FARSB – B5 domain-containing protein, Cavia porcellus [A0A286XI98]

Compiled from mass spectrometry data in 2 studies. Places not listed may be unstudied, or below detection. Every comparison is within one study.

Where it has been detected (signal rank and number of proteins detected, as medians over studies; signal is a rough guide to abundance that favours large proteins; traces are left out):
  retina; no. 380 of 6600 (1 study)
  sclera; no. 860 of 6100 (1 study)
  choroid; no. 1000 of 6700 (1 study)
  cochlea; no. 570 of 1300 (1 study)